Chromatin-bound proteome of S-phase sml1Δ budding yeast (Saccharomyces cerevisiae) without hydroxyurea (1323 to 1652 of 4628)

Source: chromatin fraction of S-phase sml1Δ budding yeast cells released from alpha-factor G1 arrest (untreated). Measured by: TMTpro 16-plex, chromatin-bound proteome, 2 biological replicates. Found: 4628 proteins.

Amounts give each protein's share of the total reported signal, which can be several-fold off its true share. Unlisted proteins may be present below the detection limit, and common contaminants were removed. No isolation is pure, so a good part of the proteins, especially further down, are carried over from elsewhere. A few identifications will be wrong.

• BIM1, Protein BIM1	210 ppm, known location: cytoplasm and cytoskeleton
• KAP104, Importin subunit beta-2	210 ppm, known location: cytoplasm and nucleus
• DBF2, Cell cycle protein kinase DBF2	210 ppm, known location: cytoplasm and cytoskeleton
• PGM1, Phosphoglucomutase 1	210 ppm, known location: cytoplasm
• TRL1, tRNA ligase	210 ppm
• CSE1, Importin alpha re-exporter	210 ppm, known location: cytoplasm and nucleus
• GPA1, Guanine nucleotide-binding protein alpha-1 subunit	210 ppm, known location: cell membrane and endosome membrane
• TUP1, General transcriptional corepressor TUP1	210 ppm, known location: nucleus
• LHP1, La protein homolog	210 ppm, known location: nucleus
• UBP10, Ubiquitin carboxyl-terminal hydrolase 10	210 ppm, known location: nucleus and chromosome
• GEA2, ARF guanine-nucleotide exchange factor 2	210 ppm, known location: cytoplasm and cytosol
• TAT1, Valine/tyrosine/tryptophan amino-acid permease 1	210 ppm, known location: membrane
• ATP3, ATP synthase subunit gamma, mitochondrial	210 ppm, known location: mitochondrion
• CEX1, Cytoplasmic export protein 1	210 ppm, known location: cytoplasm
• OSH2, Oxysterol-binding protein homolog 2	210 ppm, known location: cell membrane and endoplasmic reticulum
• SSF1, Ribosome biogenesis protein SSF1	210 ppm, known location: nucleus and nucleolus
• RNQ1, [PIN+] prion protein RNQ1	210 ppm, known location: cytoplasm and nucleus
• RPL30, Large ribosomal subunit protein eL30	210 ppm, known location: cytoplasm
• RPN3, 26S proteasome regulatory subunit RPN3	210 ppm
• LIP5, Lipoyl synthase, mitochondrial	210 ppm, known location: mitochondrion
• SLA2, Protein SLA2	210 ppm, known location: cell membrane and cytoplasm
• PSG1, PMA1 stabilization in the Golgi protein 1	200 ppm, known location: Golgi and cytoplasmic vesicle
• PPZ1, Serine/threonine-protein phosphatase PP-Z1	200 ppm
• MSC3, Meiotic sister-chromatid recombination protein 3	200 ppm, known location: cell membrane
• CUL3, Cullin-3	200 ppm
• WRS1, Tryptophan--tRNA ligase, cytoplasmic	200 ppm, known location: cytoplasm
• MSB1, Morphogenesis-related protein MSB1	200 ppm
• PMI40, Mannose-6-phosphate isomerase	200 ppm, known location: cytoplasm
• EMC2, ER membrane protein complex subunit 2	200 ppm, known location: endoplasmic reticulum
• GCS1, ADP-ribosylation factor GTPase-activating protein GCS1	200 ppm, known location: cytoplasm and mitochondrion
• RPN11, Ubiquitin carboxyl-terminal hydrolase RPN11	200 ppm
• POL30, Proliferating cell nuclear antigen	200 ppm, known location: nucleus
• ACF4, Assembly-complementing factor 4	200 ppm
• YMR310C, Putative methyltransferase YMR310C	200 ppm, known location: nucleus
• ADE12, Adenylosuccinate synthetase	200 ppm, known location: cytoplasm
• FRA1, Putative Xaa-Pro aminopeptidase FRA1	200 ppm, known location: cytoplasm
• WHI3, Protein WHI3	200 ppm
• TEC1, Ty transcription activator TEC1	200 ppm, known location: nucleus
• QCR2, Cytochrome b-c1 complex subunit 2, mitochondrial	200 ppm, known location: mitochondrion
• MET18, DNA repair/transcription protein MET18/MMS19	200 ppm, known location: nucleus
• EDC3, Enhancer of mRNA-decapping protein 3	200 ppm, known location: cytoplasm and p-body
• MGS1, DNA-dependent ATPase MGS1	200 ppm, known location: nucleus
• CBP3, Protein CBP3, mitochondrial	200 ppm, known location: mitochondrion
• ELP4, Elongator complex protein 4	200 ppm, known location: cytoplasm and nucleus
• KDX1, Serine/threonine-protein kinase KDX1	200 ppm
• GCR1, Glycolytic genes transcriptional activator GCR1	200 ppm, known location: nucleus
• NOT5, General negative regulator of transcription subunit 5	200 ppm, known location: cytoplasm and nucleus
• CCA1, CCA tRNA nucleotidyltransferase, mitochondrial	200 ppm, known location: mitochondrion and cytoplasm
• VPS4, Vacuolar protein sorting-associated protein 4	200 ppm, known location: endosome membrane
• PUS7, Multisubstrate pseudouridine synthase 7	200 ppm, known location: nucleus and cytoplasm
• MOT2, General negative regulator of transcription subunit 4	200 ppm, known location: cytoplasm and nucleus
• YPP1, Cargo-transport protein YPP1	200 ppm, known location: cytoplasmic granule and cell membrane
• KIN2, Serine/threonine-protein kinase KIN2	200 ppm, known location: cytoplasm and cell membrane
• MCK1, Protein kinase MCK1	200 ppm
• DPB4, DNA polymerase epsilon subunit D	200 ppm, known location: nucleus
• AAT2, Aspartate aminotransferase, cytoplasmic	200 ppm, known location: cytoplasm and peroxisome
• MGM1, Dynamin-like GTPase MGM1, mitochondrial	200 ppm, known location: mitochondrion
• DOP1, Protein DOP1	200 ppm, known location: Golgi
• XRS2, DNA repair protein XRS2	200 ppm, known location: nucleus and chromosome
• SRB8, Mediator of RNA polymerase II transcription subunit 12	200 ppm, known location: nucleus
• RIO1, Serine/threonine-protein kinase RIO1	200 ppm, known location: cytoplasm
• GCV2, Glycine dehydrogenase (decarboxylating), mitochondrial	200 ppm, known location: mitochondrion
• SVF1, Ceramide-binding protein SVF1	200 ppm, known location: Golgi and endoplasmic reticulum
• LAT1, Dihydrolipoyllysine-residue acetyltransferase component of pyruvate dehydrogenase complex, mitochondrial	200 ppm, known location: mitochondrion
• EMC1, ER membrane protein complex subunit 1	200 ppm, known location: endoplasmic reticulum
• CIT1, Citrate synthase, mitochondrial	200 ppm, known location: mitochondrion
• CYK3, Cytokinesis protein 3	200 ppm, known location: cytoplasm and bud neck
• IWR1, RNA polymerase II nuclear localization protein IWR1	200 ppm, known location: cytoplasm and nucleus
• SPA2, Protein SPA2	200 ppm, known location: cell tip
• FYV10, GID complex subunit 9	200 ppm, known location: cytoplasm and nucleus
• VPS16, Vacuolar protein sorting-associated protein 16	200 ppm, known location: cytoplasm and vacuole
• FAF1, Protein FAF1	200 ppm, known location: nucleus and nucleolus
• COG8, Conserved oligomeric Golgi complex subunit 8	200 ppm, known location: Golgi
• STU1, Protein STU1	200 ppm, known location: nucleus and cytoplasm
• APC4, Anaphase-promoting complex subunit 4	200 ppm, known location: cytoplasm and nucleus
• CIT2, Citrate synthase, peroxisomal	200 ppm, known location: cytoplasm and peroxisome
• IFH1, Protein IFH1	200 ppm, known location: nucleus
• ATC1, Protein ATC1/LIC4	200 ppm, known location: cytoplasm and nucleus
• MAK11, Protein MAK11	200 ppm, known location: nucleus and nucleolus
• FLP1, Site-specific recombinase Flp	190 ppm
• MLH2, DNA mismatch repair protein MLH2	190 ppm, known location: nucleus
• TGL5, Triacylglycerol lipase 5	190 ppm, known location: lipid droplet
• HRP1, Nuclear polyadenylated RNA-binding protein 4	190 ppm, known location: cytoplasm and nucleus
• RFM1, Repression factor of MSEs protein 1	190 ppm, known location: nucleus
• SFB2, SED5-binding protein 2	190 ppm, known location: cytoplasm and Golgi
• GCN3, Translation initiation factor eIF2B subunit alpha	190 ppm, known location: cytoplasm and cytosol
• CMK2, Calcium/calmodulin-dependent protein kinase II	190 ppm
• BIR1, Chromosomal passenger complex protein BIR1	190 ppm
• PMT1, Dolichyl-phosphate-mannose--protein mannosyltransferase 1	190 ppm, known location: endoplasmic reticulum
• RSA4, Ribosome assembly protein 4	190 ppm, known location: nucleus and nucleolus
• PHO2, Regulatory protein PHO2	190 ppm, known location: nucleus
• MEU1, S-methyl-5'-thioadenosine phosphorylase	190 ppm, known location: cytoplasm and nucleus
• VPS53, Vacuolar protein sorting-associated protein 53	190 ppm, known location: Golgi and endosome membrane
• GRR1, SCF E3 ubiquitin ligase complex F-box protein GRR1	190 ppm, known location: membrane
• TY1B-MR1, Transposon Ty1-MR1 Gag-Pol polyprotein	190 ppm, known location: cytoplasm and nucleus
• RPL43B, Large ribosomal subunit protein eL43B	190 ppm, known location: cytoplasm
• UME6, Transcriptional regulatory protein UME6	190 ppm, known location: nucleus
• HOS2, Probable histone deacetylase HOS2	190 ppm, known location: nucleus
• GSH1, Glutamate--cysteine ligase	190 ppm
• RTG3, Retrograde regulation protein 3	190 ppm, known location: nucleus
• TMA64, Translation machinery-associated protein 64	190 ppm
• PRP31, Pre-mRNA-processing factor 31	190 ppm, known location: nucleus
• NAB3, Nuclear polyadenylated RNA-binding protein 3	190 ppm, known location: nucleus and nucleoplasm
• CET1, mRNA-capping enzyme subunit beta	190 ppm, known location: nucleus
• ENV11, Late endosome and vacuole interface protein 11	190 ppm, known location: nucleus
• PBP2, PAB1-binding protein 2	190 ppm, known location: nucleus
• TFA1, Transcription initiation factor IIE subunit alpha	190 ppm, known location: nucleus
• MNN9, Mannan polymerase complexes subunit MNN9	190 ppm, known location: endoplasmic reticulum and Golgi
• MNN1, Alpha-1,3-mannosyltransferase MNN1	190 ppm, known location: Golgi
• RBA50, RNA polymerase II-associated protein RBA50	190 ppm, known location: cytoplasm
• MHP1, MAP-homologous protein 1	190 ppm, known location: cytoplasm and cytoskeleton
• YMR124W, Uncharacterized protein YMR124W	190 ppm
• SEC5, Exocyst complex component SEC5	190 ppm
• VHT1, Vitamin H transporter	190 ppm, known location: cell membrane
• COR1, Cytochrome b-c1 complex subunit 1, mitochondrial	190 ppm, known location: mitochondrion
• SPC72, Gamma tubulin complex adapter SPC72	190 ppm, known location: cytoplasm and cytoskeleton
• LAP3, Cysteine proteinase 1, mitochondrial	190 ppm, known location: cytoplasm and mitochondrion
• ETR1, Enoyl-[acyl-carrier-protein] reductase, mitochondrial	190 ppm, known location: mitochondrion
• TDH2, Glyceraldehyde-3-phosphate dehydrogenase 2	190 ppm, known location: cytoplasm
• DEF1, RNA polymerase II degradation factor 1	190 ppm, known location: cytoplasm and nucleus
• RPS27B, Small ribosomal subunit protein eS27B	190 ppm, known location: cytoplasm
• PRE9, Proteasome subunit alpha type-3	190 ppm, known location: cytoplasm and nucleus
• TEL1, Serine/threonine-protein kinase TEL1	190 ppm, known location: nucleus and chromosome
• PCS60, Oxalate--CoA ligase	190 ppm, known location: peroxisome
• SEC13, Protein transport protein SEC13	190 ppm, known location: cytoplasmic vesicle and copii-coated vesicle membrane
• LSC1, Succinate--CoA ligase [ADP-forming] subunit alpha, mitochondrial	190 ppm, known location: mitochondrion
• ARG8, Acetylornithine aminotransferase, mitochondrial	190 ppm, known location: mitochondrion
• BIK1, Nuclear fusion protein BIK1	190 ppm, known location: cytoplasm and cytoskeleton
• TPS1, Alpha,alpha-trehalose-phosphate synthase [UDP-forming] 56 kDa subunit	190 ppm, known location: cytoplasm
• UBP2, Ubiquitin carboxyl-terminal hydrolase 2	190 ppm
• HSH155, U2 snRNP component HSH155	190 ppm, known location: nucleus
• UBX4, UBX domain-containing protein 4	190 ppm, known location: nucleus and cytoplasm
• SSU72, RNA polymerase II subunit A C-terminal domain phosphatase SSU72	190 ppm, known location: nucleus
• SNF7, Vacuolar-sorting protein SNF7	180 ppm, known location: cytoplasm and endosome membrane
• TAF13, Transcription initiation factor TFIID subunit 13	180 ppm, known location: nucleus
• SRB2, Mediator of RNA polymerase II transcription subunit 20	180 ppm, known location: nucleus
• APE1, Vacuolar aminopeptidase 1	180 ppm, known location: vacuole
• GIC2, GTPase-interacting component 2	180 ppm, known location: bud neck and bud tip
• GAT1, Transcriptional regulatory protein GAT1	180 ppm, known location: nucleus
• LSM1, LSM1-LSM7 complex subunit LSM1	180 ppm, known location: nucleus and cytoplasm
• PRE8, Proteasome subunit alpha type-2	180 ppm, known location: cytoplasm and nucleus
• PRE3, Proteasome subunit beta type-1	180 ppm, known location: cytoplasm and nucleus
• DIG2, Down-regulator of invasive growth 2	180 ppm, known location: nucleus
• NAS2, Probable 26S proteasome regulatory subunit p27	180 ppm
• GCD7, Translation initiation factor eIF2B subunit beta	180 ppm, known location: cytoplasm and cytosol
• RPC31, DNA-directed RNA polymerase III subunit RPC7	180 ppm, known location: nucleus
• FRE4, Ferric reductase transmembrane component 4	180 ppm, known location: cell membrane
• AZF1, Transcription factor AZF1	180 ppm, known location: nucleus and cytoplasm
• STB3, Protein STB3	180 ppm, known location: cytoplasm
• NMD5, Nonsense-mediated mRNA decay protein 5	180 ppm, known location: nucleus and cytoplasm
• GET4, Golgi to ER traffic protein 4	180 ppm, known location: cytoplasm
• HDA2, HDA1 complex subunit 2	180 ppm, known location: nucleus
• SPC97, Spindle pole body component SPC97	180 ppm, known location: nucleus and cytoplasm
• CDC13, Cell division control protein 13	180 ppm, known location: chromosome and telomere
• CDC37, Hsp90 co-chaperone Cdc37	180 ppm, known location: cytoplasm
• PET127, Putative mitochondrial translation system component PET127	180 ppm, known location: mitochondrion
• FAL1, ATP-dependent RNA helicase FAL1	180 ppm, known location: nucleus and nucleolus
• VPS17, Vacuolar protein sorting-associated protein 17	180 ppm, known location: endomembrane system
• APA1, Protein APA1	180 ppm, known location: cytoplasm and nucleus
• YLL032C, KH domain-containing protein YLL032C	180 ppm, known location: cytoplasm
• MTC5, Maintenance of telomere capping protein 5	180 ppm, known location: vacuole
• KAP120, Importin beta-like protein KAP120	180 ppm, known location: cytoplasm and nucleus
• VMS1, tRNA endonuclease VMS1	180 ppm, known location: cytoplasm and mitochondrion
• RAD27, Flap endonuclease 1	180 ppm, known location: nucleus and nucleolus
• SHE10, Outer spore wall assembly protein SHE10	180 ppm, known location: mitochondrion
• CDC11, Cell division control protein 11	180 ppm, known location: membrane and bud neck
• ADO1, Adenosine kinase	180 ppm
• DCK1, DOCK-like protein 1	180 ppm, known location: cytoplasm and mitochondrion
• PRE5, Proteasome subunit alpha type-6	180 ppm, known location: cytoplasm and nucleus
• YTA6, Probable 26S proteasome subunit YTA6	180 ppm
• HAL5, Serine/threonine-protein kinase HAL5	180 ppm
• ERG10, Acetyl-CoA acetyltransferase	180 ppm, known location: cytoplasm and cytosol
• UBP12, Ubiquitin carboxyl-terminal hydrolase 12	180 ppm
• NSE3, Non-structural maintenance of chromosome element 3	180 ppm, known location: nucleus and cytoplasm
• RAD57, DNA repair protein RAD57	180 ppm, known location: nucleus
• SSA4, Heat shock protein SSA4	180 ppm, known location: cytoplasm
• GAR1, H/ACA ribonucleoprotein complex subunit GAR1	180 ppm, known location: nucleus and nucleolus
• SDH1, Succinate dehydrogenase [ubiquinone] flavoprotein subunit, mitochondrial	180 ppm, known location: mitochondrion
• PUP2, Proteasome subunit alpha type-5	180 ppm, known location: cytoplasm and nucleus
• MSS4, Phosphatidylinositol 4-phosphate 5-kinase MSS4	180 ppm, known location: cell membrane
• MDR1, GTPase-activating protein GYP2	180 ppm, known location: cytoplasm
• LDB7, Chromatin structure-remodeling complex protein RSC14	180 ppm, known location: nucleus
• TRM5, tRNA (guanine(37)-N(1))-methyltransferase	180 ppm, known location: mitochondrion and nucleus
• ADH6, NADP-dependent alcohol dehydrogenase 6	180 ppm, known location: cytoplasm and nucleus
• IMD4, Inosine-5'-monophosphate dehydrogenase 4	180 ppm, known location: cytoplasm
• AFG2, ATPase family gene 2 protein	180 ppm, known location: cytoplasm
• TIM44, Mitochondrial import inner membrane translocase subunit TIM44	180 ppm, known location: mitochondrion
• MON2, Protein MON2	180 ppm, known location: Golgi
• NUT2, Mediator of RNA polymerase II transcription subunit 10	180 ppm, known location: nucleus
• RSE1, Pre-mRNA-splicing factor RSE1	180 ppm, known location: nucleus
• WHI4, Protein WHI4	180 ppm, known location: cytoplasm
• BBP1, Spindle pole component BBP1	180 ppm, known location: cytoplasm and cytoskeleton
• YAP1, AP-1-like transcription factor YAP1	180 ppm, known location: nucleus and cytoplasm
• RPL8A, Large ribosomal subunit protein eL8A	180 ppm, known location: cytoplasm
• SHE4, SWI5-dependent HO expression protein 4	180 ppm, known location: cytoplasm
• SEC17, Alpha-soluble NSF attachment protein	180 ppm, known location: membrane
• CBP6, Cytochrome B pre-mRNA-processing protein 6	180 ppm, known location: mitochondrion
• SFB3, SED5-binding protein 3	170 ppm, known location: cytoplasm and Golgi
• RTC5, Restriction of telomere capping protein 5	170 ppm, known location: cytoplasm
• REF2, RNA end formation protein 2	170 ppm, known location: nucleus
• PUT2, Delta-1-pyrroline-5-carboxylate dehydrogenase, mitochondrial	170 ppm, known location: mitochondrion
• PUF4, Pumilio homology domain family member 4	170 ppm
• SBE22, Protein SBE22	170 ppm, known location: cytoplasm and Golgi
• COG4, Conserved oligomeric Golgi complex subunit 4	170 ppm, known location: Golgi
• DRN1, CWF19-like protein DRN1	170 ppm, known location: nucleus and cytoplasm
• SEC23, Protein transport protein SEC23	170 ppm, known location: cytoplasmic vesicle and copii-coated vesicle membrane
• ELG1, Telomere length regulation protein ELG1	170 ppm, known location: nucleus and chromosome
• GLO3, ADP-ribosylation factor GTPase-activating protein GLO3	170 ppm, known location: Golgi
• CFT2, Cleavage factor two protein 2	170 ppm, known location: nucleus
• IMH1, Golgin IMH1	170 ppm, known location: cytoplasm and Golgi
• ERG5, C-22 sterol desaturase ERG5	170 ppm, known location: endoplasmic reticulum
• MMS1, E3 ubiquitin-protein ligase linker protein MMS1	170 ppm, known location: nucleus
• LYS14, Lysine biosynthesis regulatory protein LYS14	170 ppm, known location: nucleus
• YNR021W, UPF0674 endoplasmic reticulum membrane protein YNR021W	170 ppm, known location: endoplasmic reticulum
• SRO77, Lethal(2) giant larvae protein homolog SRO77	170 ppm
• ELP3, Elongator complex protein 3	170 ppm, known location: cytoplasm and nucleus
• CAP1, F-actin-capping protein subunit alpha	170 ppm, known location: cytoplasm and cytoskeleton
• SRY1, L-threo-3-hydroxyaspartate ammonia-lyase	170 ppm
• YDL144C, Uncharacterized protein YDL144C	170 ppm, known location: cytoplasm and nucleus
• PHO4, Phosphate system positive regulatory protein PHO4	170 ppm, known location: cytoplasm and nucleus
• VPS45, Vacuolar protein sorting-associated protein 45	170 ppm, known location: cytoplasm and vacuole
• NUR1, Nuclear rim protein 1	170 ppm, known location: nucleus
• SEC2, Rab guanine nucleotide exchange factor SEC2	170 ppm, known location: bud neck and bud tip
• RPN12, 26S proteasome regulatory subunit RPN12	170 ppm
• CRN1, Coronin-like protein	170 ppm
• SNU56, 56 kDa U1 small nuclear ribonucleoprotein component	170 ppm, known location: nucleus
• SUA7, Transcription initiation factor IIB	170 ppm, known location: nucleus
• EKI1, Ethanolamine kinase	170 ppm, known location: cytoplasm
• ARP1, Centractin	170 ppm, known location: cytoplasm and cytoskeleton
• GSC2, 1,3-beta-glucan synthase component GSC2	170 ppm, known location: membrane
• RPC17, DNA-directed RNA polymerase III subunit RPC9	170 ppm, known location: nucleus
• RBS1, RNA-binding suppressor of PAS kinase protein 1	170 ppm, known location: cytoplasm
• PRP39, Pre-mRNA-processing factor 39	170 ppm, known location: nucleus
• MPD1, Protein disulfide-isomerase MPD1	170 ppm, known location: endoplasmic reticulum
• PRP45, Pre-mRNA-processing protein 45	170 ppm, known location: nucleus
• CDC9, DNA ligase 1	170 ppm, known location: mitochondrion and nucleus
• RIT1, tRNA A64-2'-O-ribosylphosphate transferase	170 ppm
• PKH2, Serine/threonine-protein kinase PKH2	170 ppm, known location: nucleus and cytoplasm
• MUK1, Protein MUK1	170 ppm, known location: cytoplasm
• APN1, Apurinic-apyrimidinic endonuclease 1	170 ppm, known location: nucleus
• SET2, Histone-lysine N-methyltransferase, H3 lysine-36 specific	170 ppm, known location: nucleus and chromosome
• MSA1, G1-specific transcription factors activator MSA1	170 ppm
• JIP5, WD repeat-containing protein JIP5	170 ppm, known location: nucleus and nucleolus
• APL5, AP-3 complex subunit delta	170 ppm, known location: Golgi and cytoplasmic vesicle
• RGP1, Guanine nucleotide exchange factor subunit RGP1	170 ppm, known location: Golgi
• POL32, DNA polymerase delta subunit 3	170 ppm, known location: nucleus
• ALD3, Aldehyde dehydrogenase [NAD(P)+] 2	170 ppm, known location: cytoplasm
• AKL1, Serine/threonine-protein kinase AKL1	170 ppm
• MED4, Mediator of RNA polymerase II transcription subunit 4	170 ppm, known location: nucleus
• SMY1, Kinesin-related protein SMY1	170 ppm, known location: cytoplasm and cytoskeleton
• RGA1, Rho-type GTPase-activating protein 1	170 ppm
• VHR2, Transcription factor VHR2	170 ppm, known location: nucleus
• SLX5, E3 ubiquitin-protein ligase complex SLX5-SLX8 subunit SLX5	170 ppm, known location: nucleus and chromosome
• HEM15, Ferrochelatase, mitochondrial	170 ppm, known location: mitochondrion
• BUR2, Protein BUR2	170 ppm, known location: nucleus
• SRB4, Mediator of RNA polymerase II transcription subunit 17	170 ppm, known location: nucleus
• JNM1, Nuclear migration protein JNM1	170 ppm, known location: cytoplasm and cytoskeleton
• OKP1, Inner kinetochore subunit OKP1	170 ppm, known location: nucleus and chromosome
• EAF5, Chromatin modification-related protein EAF5	170 ppm, known location: nucleus
• CDC28, Cyclin-dependent kinase 1	170 ppm
• RIA1, Ribosome assembly protein 1	170 ppm, known location: cytoplasm
• UPF3, Nonsense-mediated mRNA decay protein 3	170 ppm, known location: nucleus
• TOH1, Probable circularly permuted 1,3-beta-glucanase YJL171C	170 ppm, known location: cell membrane
• SCS7, Ceramide very long chain fatty acid hydroxylase SCS7	170 ppm, known location: endoplasmic reticulum
• HIS7, Imidazole glycerol phosphate synthase hisHF	170 ppm
• RRN5, RNA polymerase I-specific transcription initiation factor RRN5	170 ppm, known location: nucleus and nucleolus
• IML1, Vacuolar membrane-associated protein IML1	170 ppm, known location: vacuole
• PET123, Small ribosomal subunit protein mS26	170 ppm, known location: mitochondrion
• RTC1, Restriction of telomere capping protein 1	170 ppm, known location: vacuole
• PCF11, Protein PCF11	170 ppm, known location: nucleus
• ALT2, Inactive alanine aminotransferase	170 ppm, known location: cytoplasm and nucleus
• BSP1, F-actin capping regulator BSP1	170 ppm, known location: cytoplasm and cytoskeleton
• ERV25, Endoplasmic reticulum vesicle protein 25	170 ppm, known location: endoplasmic reticulum and Golgi
• SAP1, Protein SAP1	170 ppm
• CAM1, Elongation factor 1-gamma 1	170 ppm, known location: cytoplasm and nucleus
• LRS4, Monopolin complex subunit LRS4	170 ppm, known location: nucleus and nucleolus
• PMU1, Probable phosphoglycerate mutase PMU1	170 ppm, known location: cytoplasm and nucleus
• HOG1, Mitogen-activated protein kinase HOG1	160 ppm, known location: cytoplasm and nucleus
• GCR2, Glycolytic genes transcriptional activator GCR2	160 ppm, known location: nucleus
• CSM3, Chromosome segregation in meiosis protein 3	160 ppm, known location: nucleus
• MNN11, Probable alpha-1,6-mannosyltransferase MNN11	160 ppm, known location: Golgi
• RTP1, RNA polymerase II assembly factor RTP1	160 ppm, known location: cytoplasm
• YKU80, ATP-dependent DNA helicase II subunit 2	160 ppm, known location: nucleus and chromosome
• VID28, GID complex subunit 5	160 ppm, known location: nucleus and cytoplasm
• UNG1, Uracil-DNA glycosylase	160 ppm, known location: mitochondrion and nucleus
• MRS6, Rab proteins geranylgeranyltransferase component A	160 ppm
• NPT1, Nicotinate phosphoribosyltransferase	160 ppm, known location: cytoplasm and nucleus
• MVP1, Sorting nexin MVP1	160 ppm, known location: cytoplasm and endosome membrane
• MNN10, Probable alpha-1,6-mannosyltransferase MNN10	160 ppm, known location: endoplasmic reticulum and Golgi
• VPS15, Serine/threonine-protein kinase VPS15	160 ppm, known location: Golgi and endosome membrane
• ABD1, mRNA cap guanine-N(7) methyltransferase	160 ppm, known location: nucleus
• DOS2, Protein DOS2	160 ppm
• FAP7, Adenylate kinase isoenzyme 6 homolog FAP7	160 ppm, known location: cytoplasm and nucleus
• RLP24, Ribosome biogenesis protein RLP24	160 ppm, known location: cytoplasm and nucleus
• FMP27, Protein FMP27, mitochondrial	160 ppm, known location: cell membrane and endoplasmic reticulum
• FKH1, Fork head protein homolog 1	160 ppm, known location: nucleus and cytoplasm
• HEL2, E3 ubiquitin-protein ligase HEL2	160 ppm, known location: cytoplasm
• TOS4, Protein TOS4	160 ppm, known location: nucleus
• XDJ1, DnaJ protein homolog XDJ1	160 ppm, known location: mitochondrion
• HXK1, Hexokinase-1	160 ppm
• APC2, Anaphase-promoting complex subunit 2	160 ppm, known location: cytoplasm and nucleus
• ADE4, Amidophosphoribosyltransferase	160 ppm
• COG6, Conserved oligomeric Golgi complex subunit 6	160 ppm, known location: Golgi
• RNA14, mRNA 3'-end-processing protein RNA14	160 ppm, known location: nucleus and cytoplasm
• RRT14, Regulator of rDNA transcription protein 14	160 ppm, known location: nucleus and nucleolus
• LCB1, Serine palmitoyltransferase 1	160 ppm, known location: cytoplasm and endoplasmic reticulum
• PAN3, PAN2-PAN3 deadenylation complex subunit PAN3	160 ppm, known location: cytoplasm
• AIM23, Altered inheritance of mitochondria protein 23, mitochondrial	160 ppm, known location: mitochondrion
• DSL1, Protein transport protein DSL1	160 ppm, known location: endoplasmic reticulum
• GLE2, mRNA export factor GLE2	160 ppm, known location: nucleus and nuclear pore complex
• TPM1, Tropomyosin-1	160 ppm, known location: cytoplasm and cytoskeleton
• SSH1, Sec sixty-one protein homolog	160 ppm, known location: endoplasmic reticulum
• APC5, Anaphase-promoting complex subunit 5	160 ppm, known location: nucleus
• VPS74, Vacuolar protein sorting-associated protein 74	160 ppm, known location: Golgi
• KTR1, Alpha-1,2 mannosyltransferase KTR1	160 ppm, known location: Golgi
• SCP1, Transgelin	160 ppm, known location: cytoplasm and cytoskeleton
• YGL039W, Putative uncharacterized oxidoreductase YGL039W	160 ppm
• MVD1, Diphosphomevalonate decarboxylase	160 ppm
• SYP1, Suppressor of yeast profilin deletion	160 ppm, known location: bud neck
• BUR6, Negative cofactor 2 complex subunit alpha	160 ppm, known location: nucleus
• BPH1, Beige protein homolog 1	160 ppm, known location: cytoplasm and membrane
• CDS1, Phosphatidate cytidylyltransferase	160 ppm, known location: endoplasmic reticulum and cytoplasmic vesicle
• PRE10, Probable proteasome subunit alpha type-7	160 ppm, known location: cytoplasm and nucleus
• NUP1, Nucleoporin NUP1	160 ppm, known location: nucleus and nuclear pore complex
• NBP1, NAP1-binding protein	160 ppm
• SOK1, Protein SOK1	160 ppm, known location: nucleus
• UBP6, Ubiquitin carboxyl-terminal hydrolase 6	160 ppm
• ELP2, Elongator complex protein 2	160 ppm, known location: cytoplasm and nucleus
• TRS120, Trafficking protein particle complex II-specific subunit 120	160 ppm, known location: Golgi
• PDB1, Pyruvate dehydrogenase E1 component subunit beta, mitochondrial	160 ppm, known location: mitochondrion